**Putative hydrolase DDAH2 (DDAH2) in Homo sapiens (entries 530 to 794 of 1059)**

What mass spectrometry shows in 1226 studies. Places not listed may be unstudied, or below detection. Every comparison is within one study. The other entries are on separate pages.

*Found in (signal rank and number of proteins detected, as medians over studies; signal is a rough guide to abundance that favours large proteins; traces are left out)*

- A549 cells	rank 2300 of 6700 (22 studies, middle half 2000 to 2900)
- SW480 cells	rank 2400 of 7200 (6 studies, 1700 to 3100)
- skeletal muscle	rank 1500 of 2800 (8 studies, middle half 1200 to 1900)
- HUVEC-CS cells	rank 2200 of 5900 (1 study)
- HFF-1 cells (Homo sapiens with Monkeypox virus)	rank 1500 of 3000 (1 study)
- parietal cortex	rank 1700 of 3700 (1 study)
- diffuse intrinsic pontine glioma cells	rank 1600 of 3300 (1 study)
- PNT1A cells	rank 2100 of 5300 (1 study)
- SK-MEL-147 cells	rank 2500 of 8000 (1 study)
- foreskin fibroblasts	rank 1600 of 3000 (3 studies, 1300 to 1600)
- pancreatic cancer cells	rank 2300 of 6300 (3 studies, 1300 to 3600)
- THP-1 cells (Homo sapiens with Mycobacterium marinum)	rank 1600 of 3100 (1 study)
- ALL-SIL cells	rank 1600 of 3300 (1 study)
- small airway	rank 1500 of 2600 (1 study)
- PL45 cells	rank 1400 of 2500 (1 study)
- NCI-H1975 cells	rank 2100 of 5500 (2 studies, 2100 to 2200)
- LPS141 cells	rank 2400 of 6600 (1 study)
- A549 cells (Homo sapiens with Severe acute respiratory syndrome coronavirus 2)	rank 2200 of 6000 (2 studies, 1500 to 3000)
- Hs 578T cells	rank 2200 of 5600 (2 studies, 1300 to 3100)
- HSMM-C3 cells	rank 1900 of 4100 (1 study)
- SNU-C5 cells	rank 2600 of 8000 (1 study)
- peripheral blood leukemia cells	rank 2200 of 5600 (3 studies, 1500 to 2500)
- CHLA-266 cells	rank 1500 of 2700 (1 study)
- GAMG cells	rank 2500 of 7400 (1 study)
- WI-38 cells	rank 1500 of 2500 (1 study)
- RPE1 cells	rank 1800 of 3800 (4 studies, 1500 to 2700)
- gingival crevicular fluid (Homo sapiens with microbial community)	rank 1500 of 2500 (1 study)
- HPAF-II cells	rank 1500 of 2700 (3 studies, 610 to 1800)
- NB4 cells	rank 2300 of 6000 (1 study)
- CCRF-CEM cells	rank 1800 of 3600 (1 study)
- DLD-1 cells	rank 2700 of 7800 (4 studies, 2200 to 3400)
- fibroblasts (Homo sapiens with human cytomegalovirus)	rank 2500 of 6600 (1 study)
- HFFF-TERT fibroblasts (Homo sapiens with human cytomegalovirus)	rank 2300 of 5800 (1 study)
- T cells	rank 2200 of 5100 (3 studies, 1700 to 2600)
- MO3.13 cells	rank 1600 of 2600 (2 studies, 1300 to 1800)
- GSC456 glioblastoma stem cells	rank 2600 of 7000 (1 study)
- ileum	rank 1800 of 3500 (1 study)
- monocytes	rank 1700 of 3000 (3 studies, 1500 to 2000)
- pleura	rank 2300 of 5500 (1 study)
- low-density neutrophils	rank 1700 of 3100 (1 study)
- pluripotent stem cells	rank 2300 of 5600 (1 study)
- iPSC-derived microglia	rank 2200 of 4800 (4 studies, 590 to 3500)
- A549-ACE2 cells (Homo sapiens with Severe acute respiratory syndrome-related coronavirus)	rank 2400 of 5700 (1 study)
- hepatocytes	rank 1800 of 3400 (6 studies, 1700 to 1900)
- pericytes	rank 2500 of 6500 (1 study)
- Burkitt lymphoma tumor	rank 2200 of 4900 (1 study)
- BLM cells	rank 2800 of 7700 (1 study)
- triple-negative breast cancer cells	rank 1500 of 2300 (1 study)
- Flp-In 293 cells	rank 2800 of 7700 (1 study)
- LS180 cells	rank 3300 of 11000 (1 study)
- LNCaP AI cells	rank 2600 of 6700 (1 study)
- head and neck squamous cell carcinoma tumor	rank 3100 of 9200 (1 study)
- C-28/I2 cells	rank 2000 of 3800 (1 study)
- OVCAR-3 cells	rank 3000 of 8700 (2 studies, 970 to 5000)
- HEK293A cells	rank 2100 of 4400 (1 study)
- Ishikawa cells	rank 2400 of 5400 (2 studies, 1100 to 3700)
- pancreatic stellate cells	rank 1700 of 2600 (2 studies, 590 to 2700)
- BxPC-3 cells	rank 1900 of 3400 (2 studies, 1800 to 1900)
- oral squamous cell carcinoma	rank 2200 of 4600 (1 study)
- ECRF24 cells	rank 1900 of 3300 (1 study)
- MelJuSo cells	rank 2700 of 6700 (1 study)
- prostate tumor orthograft (Homo sapiens with Mus musculus)	rank 1800 of 3000 (1 study)
- MIA PaCa-2 cells	rank 2500 of 6100 (7 studies, 1300 to 3000)
- KGN cells	rank 2200 of 4600 (2 studies)
- peripheral blood AML blasts	rank 2400 of 5500 (1 study)
- 293T cells (Homo sapiens with Severe acute respiratory syndrome coronavirus 2)	rank 2900 of 7600 (1 study)
- BE(2)-C cells	rank 2800 of 7400 (1 study)
- valve interstitial cells	rank 2900 of 7600 (1 study)
- soleus muscle	rank 2300 of 4700 (2 studies, 2100 to 2400)
- ovarian clear cell carcinoma cells	rank 2600 of 6100 (1 study)
- HAP1 cells	rank 2700 of 6700 (8 studies, middle half 2300 to 3600)
- DU145 cells	rank 2600 of 6200 (2 studies, 2100 to 3100)
- MM.1S cells	rank 2600 of 6400 (6 studies, 2200 to 3100)
- 293T cells	rank 2900 of 7600 (1 study)
- JeKo-1 cells	rank 2500 of 5500 (1 study)
- UPMM2 cells	rank 1800 of 3000 (1 study)
- NCI-H23 cells	rank 2600 of 6100 (2 studies, 1900 to 3300)
- blood neutrophils	rank 2100 of 4100 (5 studies, 1900 to 2600)
- blood	rank 2000 of 3400 (1 study)
- HCT116 cells	rank 2600 of 6000 (22 studies, middle half 2100 to 3000)
- glioblastoma stem cells	rank 2000 of 3400 (1 study)
- K562 cells	rank 2800 of 6900 (15 studies, middle half 2200 to 3800)
- tumor-associated macrophages	rank 2300 of 4700 (2 studies, 1400 to 3300)
- AML cells	rank 2600 of 5800 (4 studies, 450 to 3800)
- UPMM3 cells	rank 2000 of 3200 (1 study)
- OV81.2 cells	rank 2900 of 7200 (1 study)
- SK-MEL-2 cells	rank 2800 of 6600 (1 study)
- mammary epithelial and breast cancer cell lines	rank 2300 of 4300 (1 study)
- hepatocyte spheroids	rank 2000 of 3400 (2 studies, 2000 to 2100)
- fibroblasts (Homo sapiens with Human betaherpesvirus 5)	rank 2900 of 6900 (1 study)
- skin organoid epidermis	rank 3000 of 7100 (1 study)
- UPMD2 cells	rank 2000 of 3200 (1 study)
- olfactory neuroepithelial cells	rank 1900 of 2900 (1 study)
- RH36 cells	rank 2300 of 4300 (1 study)
- KBM-7 cells	rank 3100 of 7500 (1 study)
- Patu-T cells	rank 1900 of 2800 (1 study)
- vertebra bone marrow	rank 2600 of 5400 (1 study)
- epidermis of skin equivalent	rank 2200 of 3700 (1 study)
- THP-1 macrophages	rank 2500 of 4800 (6 studies, 1200 to 3100)
- Expi293F cells	rank 2100 of 3400 (1 study)
- MV4-11 cells	rank 2900 of 6700 (5 studies, 2300 to 5000)
- EA.hy926 cells	rank 3200 of 7900 (2 studies, 1800 to 4500)
- bronchial epithelial cells (Homo sapiens with Severe acute respiratory syndrome-related coronavirus)	rank 2700 of 5400 (1 study)
- glioblastoma primary cells	rank 2000 of 3200 (1 study)
- patient-derived tumoroids	rank 2900 of 6600 (1 study)
- cholangiocytes	rank 3100 of 7500 (1 study)
- bronchial epithelial cells	rank 2700 of 5500 (1 study)
- CD3+ T cells	rank 2000 of 3100 (1 study)
- A673 cells	rank 2800 of 5900 (2 studies, 2100 to 3600)
- NCI-H929 cells	rank 3400 of 8500 (1 study)
- naive pluripotent stem cells	rank 2400 of 4300 (1 study)
- A549 cells (Homo sapiens with Influenza B virus)	rank 2700 of 5300 (1 study)
- U937 cells	rank 3100 of 6800 (2 studies, 2400 to 3800)
- HEK293T cells	rank 3000 of 6400 (23 studies, middle half 2500 to 3500)
- A549-ACE2 cells (Homo sapiens with Severe acute respiratory syndrome coronavirus 2)	rank 2800 of 5400 (2 studies, 2300 to 3300)
- blastocyst	rank 2900 of 5800 (1 study)
- H226 cells	rank 2100 of 3100 (1 study)
- WaGa cells (Homo sapiens with Merkel cell polyomavirus)	rank 2400 of 4200 (1 study)
- RPTEC/TERT1 cells	rank 2200 of 3300 (2 studies, 1700 to 2700)
- pelvis bone marrow	rank 2800 of 5500 (1 study)
- HaCaT cells	rank 3500 of 8400 (3 studies, 2500 to 3800)
- memory T cells	rank 2800 of 5500 (1 study)
- bronchial epithelial cells (Homo sapiens with Severe acute respiratory syndrome coronavirus 2)	rank 2800 of 5400 (1 study)
- acute myeloid leukemia cells	rank 2500 of 4300 (1 study)
- SU.86.86 cells	rank 3400 of 7900 (1 study)
- naive T cells	rank 2800 of 5400 (1 study)
- HaCaT cells (Homo sapiens with Human alphaherpesvirus 1)	rank 3200 of 6600 (1 study)
- colon cancer cells	rank 3000 of 6100 (1 study)
- enteroids	rank 3100 of 6300 (1 study)
- osteoblasts	rank 3300 of 7100 (1 study)
- SK-MEL-28 cells	rank 4100 of 11000 (1 study)
- HEL92.1.7 cells	rank 3000 of 5800 (1 study)
- Merkel cell carcinoma xenograft tumor (Homo sapiens with Mus musculus)	rank 4100 of 11000 (1 study)
- HEK293 cells	rank 3300 of 7100 (30 studies, middle half 2300 to 4200)
- A549-ACE2 cells	rank 2900 of 5400 (2 studies, 2300 to 3500)
- RCC4 cells	rank 3200 of 6300 (1 study)
- HFFF2 cells	rank 3300 of 6700 (1 study)
- SKOV3-IP1 cells	rank 3200 of 6300 (1 study)
- HCCLM3 cells	rank 3100 of 5800 (1 study)
- PSN1 cells	rank 3800 of 8900 (1 study)
- JHOC-5 cells	rank 3400 of 6900 (2 studies, 2500 to 4300)
- HT-1080 cells	rank 3800 of 8500 (2 studies, 3400 to 4200)
- Capan-2 cells	rank 2900 of 4900 (1 study)
- LNCaP cells	rank 3200 of 6000 (5 studies, 1800 to 3500)
- GP2d cells	rank 3300 of 6200 (1 study)
- MM6 cells	rank 3300 of 5900 (1 study)
- LS1034 cells	rank 3800 of 7900 (1 study)
- RKO cells	rank 3700 of 7100 (4 studies, 2500 to 4600)
- SK-MEL-239 cells	rank 3000 of 4700 (1 study)
- placenta barrier model	rank 3600 of 7000 (1 study)
- EGI-1 cells	rank 3400 of 5800 (1 study)
- AMO-1 cells	rank 3200 of 5300 (1 study)
- K029A cells	rank 3700 of 6600 (1 study)
- OECM-1 cells	rank 3800 of 6700 (1 study)
- LM3 cells	rank 3400 of 5300 (1 study)
- liver sinusoidal endothelial cells	rank 3800 of 6800 (1 study)
- proximal tubular epithelial cells	rank 3700 of 6400 (1 study)
- HPNE cells	rank 3300 of 4900 (1 study)
- HFF-1 cells (Homo sapiens with Human betaherpesvirus 5)	rank 3400 of 5100 (1 study)
- HEK293 Flp-In cells	rank 4400 of 8400 (1 study)
- tumor pericytes	rank 3600 of 5600 (1 study)
- hepatic stellate cells	rank 3800 of 6400 (1 study)
- A375 cells	rank 4300 of 8000 (5 studies, 3000 to 5500)
- LS174T cells	rank 3700 of 6000 (1 study)
- cultured cancer cells	rank 4400 of 8300 (1 study)
- PLB-985 cells	rank 3700 of 5900 (1 study)
- A549 cells (Homo sapiens with Human adenovirus C serotype 5)	rank 3700 of 5600 (1 study)
- OCI-Ly1 cells	rank 4500 of 7900 (1 study)
- giant cell tumor of bone cells	rank 4200 of 7000 (1 study)
- T-REx-293 cells	rank 4800 of 8900 (1 study)
- Mono-Mac-6 cells	rank 3900 of 6000 (1 study)
- MDA-MB-231-LM2 cells	rank 3800 of 5600 (1 study)
- KYSE-270 cells	rank 4600 of 8300 (1 study)
- NCI-H1568 cells	rank 4400 of 7200 (1 study)
- SUM159PT cells	rank 4200 of 6400 (1 study)
- OV231 cells	rank 4500 of 7200 (1 study)
- A431 cells	rank 4800 of 8000 (2 studies, 4100 to 5400)
- osteosarcoma cells	rank 4500 of 7100 (1 study)
- TIG-3 cells	rank 4400 of 6700 (1 study)
- trophectoderm-like cells	rank 5100 of 8600 (1 study)
- U1 cells (Homo sapiens with Human immunodeficiency virus 1)	rank 4400 of 6400 (1 study)
- CD8+ CAR-T cells	rank 4400 of 6400 (1 study)
- H460 cells	rank 4500 of 6500 (1 study)
- renal proximal tubular epithelial cells	rank 4800 of 7500 (1 study)
- renal proximal tubular epithelial cells (Homo sapiens with BK polyomavirus)	rank 4900 of 7500 (1 study)
- D283 Med cells	rank 5500 of 9600 (1 study)
- lymphoma cell lines	rank 6200 of 9100 (1 study)

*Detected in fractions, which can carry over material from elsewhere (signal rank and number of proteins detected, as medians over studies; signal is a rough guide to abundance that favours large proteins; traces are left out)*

- iPSC-derived motor neurons, synaptosomes	rank 18 of 3300 (1 study)
- fetal cortex cerebroids, soluble ECM fraction	rank 38 of 2800 (1 study)
- fetal cortex cerebroids, cellular CHAPS-soluble fraction	rank 98 of 2700 (1 study)
- IMR-90 cells, soluble fraction	rank 160 of 7100 (1 study)
- iPSC-derived astrocytes, extracellular vesicles	rank 220 of 3600 (1 study)
- urine, extracellular vesicles	rank 160 of 1500 (7 studies, 54 to 320)
- fetal cortex cerebroids, insoluble extracellular matrix fraction	rank 280 of 2500 (1 study)
- iPSC-derived astrocytes, extracellular vesicles (Homo sapiens with JC polyomavirus)	rank 330 of 3600 (1 study)
- lung, extracellular vesicles	rank 240 of 1800 (1 study)
- aortic valve, extracellular vesicles	rank 170 of 900 (1 study)
- iPSC-derived cortical neurons, insoluble fraction	rank 340 of 3200 (1 study)
- NB-EBC1 cells, plasma membrane	rank 440 of 5000 (1 study)
- seminal plasma, extracellular vesicles	rank 300 of 2200 (1 study)
- spinal microtissues, culture medium	rank 190 of 830 (1 study)
- retina, RIPA buffer extract	rank 450 of 4600 (1 study)
- retina, lysis buffer extract	rank 460 of 4400 (1 study)
- Ewing sarcoma xenograft tumors, plasma membrane (Homo sapiens with Mus musculus)	rank 310 of 1800 (1 study)
- carotid atherosclerotic plaque, extracellular vesicles	rank 220 of 900 (1 study)
- SW480 cells, culture medium	rank 520 of 5100 (1 study)
- kidney organoids, cellular fraction	rank 470 of 4100 (1 study)
- MDA-MB-231 cells, cytosol	rank 500 of 4200 (1 study)
- cerebral organoids, extracellular vesicles	rank 280 of 1300 (1 study)
- brain white matter, myelin	rank 530 of 4600 (1 study)
- Caco-2 cells, culture medium	rank 360 of 2000 (1 study)
- THP-1 cells, culture medium	rank 370 of 2000 (1 study)
- AsPC-1 cells, culture medium	rank 330 of 1300 (1 study)
- breast adipose tissue, extracellular vesicles	rank 430 of 2300 (1 study)
- brain, extracellular vesicles	rank 450 of 2400 (2 studies, 380 to 520)
- aorta, whole extract	rank 410 of 2000 (1 study)
- LAPC-4 cells, extracellular vesicles	rank 700 of 5600 (1 study)
- myotubes, culture medium	rank 480 of 2500 (1 study)
- spinal cord, synaptoneurosomes	rank 720 of 5500 (1 study)
- PANC-1 cells, culture medium	rank 530 of 2800 (1 study)
- HUVEC, culture medium	rank 570 of 3100 (1 study)
- skin, cellular extract	rank 400 of 1500 (1 study)
- ascites, extracellular vesicles	rank 570 of 2900 (1 study)
- adipocytes, culture medium	rank 420 of 1600 (1 study)
- PANC-1 cells, extracellular vesicles	rank 550 of 2500 (1 study)
- MEG-01 cells, secretome	rank 540 of 2300 (1 study)
- lung, soluble fraction	rank 530 of 2300 (1 study)
- Jurkat cells, extracellular vesicles	rank 760 of 4600 (1 study)
- HT-29 cells, extracellular vesicles	rank 540 of 2300 (1 study)
- breast cancer cell lines, culture medium	rank 430 of 1500 (1 study)
- MOLM-14 cells, extracellular vesicles	rank 610 of 2800 (1 study)
- MDA-MB-231 cells, extracellular vesicles	rank 530 of 2100 (1 study)
- angular gyrus, sarkosyl-insoluble fraction	rank 740 of 4000 (1 study)
- SUIT-2 cells, culture medium	rank 520 of 1900 (1 study)
- MDS-L cells, nucleus	rank 600 of 2400 (1 study)
- kidney organoids, extracellular matrix	rank 730 of 3500 (1 study)
- HCT116 cells, cytoplasm	rank 750 of 3200 (1 study)
- LS1034 cells, culture medium	rank 1000 of 5700 (1 study)
- foreskin fibroblasts, cytoplasm	rank 1100 of 5900 (1 study)
- SH-SY5Y cells, plasma membrane	rank 950 of 4600 (1 study)
- iPSC-derived astrocytes, culture medium	rank 790 of 3100 (1 study)
- neuroblastoma xenograft, plasma membrane	rank 940 of 4400 (1 study)
- NLF cells, plasma membrane	rank 940 of 4300 (1 study)
- HCT116 cells, membranes	rank 920 of 3800 (1 study)
- engineered vascular tissue, soluble extract	rank 1400 of 8100 (1 study)
- white matter, extracellular vesicles	rank 900 of 3500 (1 study)
- metastatic melanoma tissue, extracellular vesicles	rank 1200 of 6000 (1 study)
- hippocampus, lysis buffer extract	rank 1100 of 4300 (1 study)
- MDA-MB-231 cells, membranes	rank 1100 of 4300 (1 study)
- amniotic fluid, extracellular vesicles	rank 1100 of 4100 (2 studies, 820 to 1400)
- nasal epithelial cells, mucus	rank 1100 of 4000 (1 study)
- NGP cells, plasma membrane	rank 1300 of 5500 (1 study)
- lung cancer cell lines, culture medium	rank 1200 of 4100 (1 study)
- bronchial epithelial cells, mucus	rank 1200 of 4000 (1 study)
- NBL-S cells, plasma membrane	rank 1300 of 4800 (1 study)
- fibroblasts, cytosol	rank 1600 of 6100 (1 study)
- HEK293F cells, cytoplasm	rank 1600 of 5700 (1 study)
- cerebral cortex, synaptoneurosomes	rank 1600 of 5400 (1 study)
- fibroblasts, cytosol (Homo sapiens with Murine respirovirus)	rank 1700 of 5900 (1 study)
- engineered vascular tissue, ECM-enriched extract (guanidine)	rank 2200 of 7800 (1 study)

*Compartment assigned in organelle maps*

- cytosol	U2OS cells, HFFF2 cells, SGBS adipocytes, SGBS preadipocytes, iNeurons, iPSC-CMs, CFBE41o- cells, A549 cells
- cytoplasm	MRC-5 cells, fibroblasts

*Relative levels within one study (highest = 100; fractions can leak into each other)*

- haematopoietic and lymphoid cancer cell lines 100, liver cancer cell lines 93, autonomic ganglia cancer cell lines 86, pancreas cancer cell lines 81, down to pleura cancer cell lines 18
- HBMEC/ciB cells plasma membrane 100, HBMEC/ciB cells crude membranes 63, hCMEC/D3 cells plasma membrane 63, hCMEC/D3 cells crude membranes 44
- HCC1187 cells 100, MCF7 cells 71, BT-549 cells 58, LCC2 cells 56, down to HCC1954 cells 27